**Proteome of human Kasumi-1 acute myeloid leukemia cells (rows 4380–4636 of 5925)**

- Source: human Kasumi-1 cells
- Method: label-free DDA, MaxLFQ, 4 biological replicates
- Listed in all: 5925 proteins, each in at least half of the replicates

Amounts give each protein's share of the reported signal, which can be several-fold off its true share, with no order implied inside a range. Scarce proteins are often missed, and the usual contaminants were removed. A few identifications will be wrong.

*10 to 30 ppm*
- AGO1 [Q9UL18]
- AMPD3 [Q01432]
- ATG4B [Q9Y4P1]
- ATG5 [Q9H1Y0]
- BCL2L11 [O43521]
- CASKIN2 [Q8WXE0]
- CCDC97 [Q96F63]
- CD109 [Q6YHK3]
- CD300A [Q9UGN4]
- CD58 [P19256]
- CDC20 [Q12834]
- CDKN2AIPNL [Q96HQ2]
- CETN2 [P41208]
- CIZ1 [Q9ULV3]
- CLCN7 [P51798]
- CNOT7 [Q9UIV1]
- COG3 [Q96JB2]
- COQ3 [Q9NZJ6]
- COX11 [Q9Y6N1]
- DDA1 [Q9BW61]
- DMAC2 [Q9NW81]
- DPYD [Q12882]
- DTNBP1 [Q96EV8]
- DTX3L [Q8TDB6]
- EI24 [O14681]
- EIF4EBP1 [Q13541]
- EIF4ENIF1 [Q9NRA8]
- ELOVL1 [Q9BW60]
- ELP4 [Q96EB1]
- ELP6 [Q0PNE2]
- ESAM [Q96AP7]
- ETNK1 [Q9HBU6]
- F8A1 [P23610]
- FAM98C [Q17RN3]
- FAR1 [Q8WVX9]
- FASTKD1 [Q53R41]
- FBXO6 [Q9NRD1]
- FGFR1OP2 [Q9NVK5]
- FNBP4 [Q8N3X1]
- GMEB1 [Q9Y692]
- GNB1L [Q9BYB4]
- GON7 [Q9BXV9]
- GPAT4 [Q86UL3]
- GPATCH11 [Q8N954]
- GTF2H3 [Q13889]
- HAUS4 [Q9H6D7]
- HEATR6 [Q6AI08]
- HINT3 [Q9NQE9]
- IFI35 [P80217]
- IFRD2 [Q12894]
- ITPR3 [Q14573]
- IVNS1ABP [Q9Y6Y0]
- KLC2 [Q9H0B6]
- KLC4 [Q9NSK0]
- KTI12 [Q96EK9]
- LCOR [Q96JN0]
- LIX1L [Q8IVB5]
- LRRC41 [Q15345]
- LRRC58 [Q96CX6]
- MAN2A2 [P49641]
- MED27 [Q6P2C8]
- METTL26 [Q96S19]
- MLLT10 [P55197]
- MOSPD2 [Q8NHP6]
- MPHOSPH6 [Q99547]
- MTMR14 [Q8NCE2]
- MXRA7 [P84157]
- NAA16 [Q6N069]
- NCOR2 [Q9Y618]
- NDUFB8 [O95169]
- NMNAT1 [Q9HAN9]
- NR2C2AP [Q86WQ0]
- NSMCE1 [Q8WV22]
- NUDT16 [Q96DE0]
- ODF2 [Q5BJF6]
- ORC1 [Q13415]
- PAN3 [Q58A45]
- PARD3 [Q8TEW0]
- PARP14 [Q460N5]
- PARP2 [Q9UGN5]
- PATJ [Q8NI35]
- PIP5K1A [Q99755]
- POLR3C [Q9BUI4]
- PRMT7 [Q9NVM4]
- QSOX1 [O00391]
- QSOX2 [Q6ZRP7]
- RFX5 [P48382]
- RNF181 [Q9P0P0]
- RRAGA/RRAGB [Q7L523]
- RRP36 [Q96EU6]
- RSRC1 [Q96IZ7]
- RWDD1 [Q9H446]
- SASS6 [Q6UVJ0]
- SENP3 [Q9H4L4]
- SHPK [Q9UHJ6]
- SLC20A1 [Q8WUM9]
- SLC38A2 [Q96QD8]
- SLC7A1 [P30825]
- SMG1 [Q96Q15]
- SMG9 [Q9H0W8]
- SPTY2D1 [Q68D10]
- TAF10 [Q12962]
- TMED8 [Q6PL24]
- TMEM160 [Q9NX00]
- TMEM87A [Q8NBN3]
- TMEM87B [Q96K49]
- TMF1 [P82094]
- TOR1B [O14657]
- TRADD [Q15628]
- TRAF6 [Q9Y4K3]
- TRIM56 [Q9BRZ2]
- TRIT1 [Q9H3H1]
- TTC38 [Q5R3I4]
- TUBGCP4 [Q9UGJ1]
- TUT1 [Q9H6E5]
- USF1 [P22415]
- USP13 [Q92995]
- VARS2 [Q5ST30]
- VTI1A [Q96AJ9]
- WASHC3 [Q9Y3C0]
- WDR76 [Q9H967]
- ZNF629 [Q9UEG4]
- ZNF644 [Q9H582]

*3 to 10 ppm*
- ACBD5 [Q5T8D3]
- AFTPH [Q6ULP2]
- AGA [P20933]
- AGPAT2 [O15120]
- ALDH3B1 [P43353]
- ANKRD44 [Q8N8A2]
- APOO [Q9BUR5]
- ARID4A [P29374]
- ARL15 [Q9NXU5]
- ARL6IP6 [Q8N6S5]
- ASDURF [L0R819]
- ATP1A3 [P13637]
- ATRN [O75882]
- BLOC1S2 [Q6QNY1]
- BLOC1S3 [Q6QNY0]
- CANT1 [Q8WVQ1]
- CCNB2 [O95067]
- CD200 [P41217]
- CLEC16A [Q2KHT3]
- CLEC3B [P05452]
- CMC1 [Q7Z7K0]
- CNOT6L [Q96LI5]
- COG6 [Q9Y2V7]
- CSNK1G2 [P78368]
- CTTNBP2NL [Q9P2B4]
- CWC25 [Q9NXE8]
- DAG1 [Q14118]
- DAXX [Q9UER7]
- DHX57 [Q6P158]
- DMAC1 [Q96GE9]
- DOP1B [Q9Y3R5]
- DSN1 [Q9H410]
- EARS2 [Q5JPH6]
- EEF1AKMT2 [Q5JPI9]
- EHD3 [Q9NZN3]
- ELOVL5 [Q9NYP7]
- ENDOD1 [O94919]
- ERG28 [Q9UKR5]
- FPGS [Q05932]
- FUT8 [Q9BYC5]
- GABARAP [O95166]
- GCOM1 [H8Y6P7]
- GNA15 [P30679]
- GNAI1 [P63096]
- GUF1 [Q8N442]
- HACD2 [Q6Y1H2]
- HECTD3 [Q5T447]
- HSD17B8 [Q92506]
- IAH1 [Q2TAA2]
- IL17RA [Q96F46]
- IL18 [Q14116]
- INTS12 [Q96CB8]
- ITPK1 [Q13572]
- ITPRID2 [P28290]
- JAK3 [P52333]
- KAT2A [Q92830]
- KATNB1 [Q9BVA0]
- LRIF1 [Q5T3J3]
- LYSMD2 [Q8IV50]
- MCTP2 [Q6DN12]
- MED29 [Q9NX70]
- MITD1 [Q8WV92]
- MRFAP1 [Q9Y605]
- MRGBP [Q9NV56]
- MRPL18 [Q9H0U6]
- MRPL23 [Q16540]
- MT-CYB [P00156]
- MTFR1L [Q9H019]
- MTIF3 [Q9H2K0]
- MTRR [Q9UBK8]
- MYB [P10242]
- MYO1B [O43795]
- NAF1 [Q96HR8]
- NCBP2AS2 [Q69YL0]
- NCEH1 [Q6PIU2]
- NCKIPSD [Q9NZQ3]
- NEDD1 [Q8NHV4]
- NEU1 [Q99519]
- NISCH [Q9Y2I1]
- NLRC3 [Q7RTR2]
- NME3 [Q13232]
- NSMCE4A [Q9NXX6]
- PBX2 [P40425]
- PDCD2 [Q16342]
- PHF2 [O75151]
- PHYH [O14832]
- PLAUR [Q03405]
- PLS1 [Q14651]
- PMS1 [P54277]
- POLR3E [Q9NVU0]
- PRKAR1B [P31321]
- PUS7L [Q9H0K6]
- R3HDM1 [Q15032]
- RBFOX2/RBFOX1 [O43251]
- RBM4B [Q9BQ04]
- RECQL4 [O94761]
- RIOK2 [Q9BVS4]
- RMND1 [Q9NWS8]
- RUNX1T1 [Q06455]
- SDR39U1 [Q9NRG7]
- SEMA4A [Q9H3S1]
- SGPL1 [O95470]
- SHPRH [Q149N8]
- SLC1A4 [P43007]
- SLC25A10 [Q9UBX3]
- SLC25A15 [Q9Y619]
- SLC39A10 [Q9ULF5]
- SLC39A3 [Q9BRY0]
- SLC5A6 [Q9Y289]
- STARD7 [Q9NQZ5]
- SURF2 [Q15527]
- SVIP [Q8NHG7]
- TANGO6 [Q9C0B7]
- THG1L [Q9NWX6]
- TLR9 [Q9NR96]
- TMEM167A [Q8TBQ9]
- TMX4 [Q9H1E5]
- TNIP1 [Q15025]
- TRAPPC13 [A5PLN9]
- TRIM47 [Q96LD4]
- TSC2 [P49815]
- TSPAN13 [O95857]
- TTC28 [Q96AY4]
- TUT4 [Q5TAX3]
- TWNK [Q96RR1]
- UBR2 [Q8IWV8]
- UIMC1 [Q96RL1]
- UQCC6 [Q69YU5]
- UVRAG [Q9P2Y5]
- VPS37A [Q8NEZ2]
- VPS39 [Q96JC1]
- ZNF384 [Q8TF68]
- ZNF687 [Q8N1G0]
- ZNHIT2 [Q9UHR6]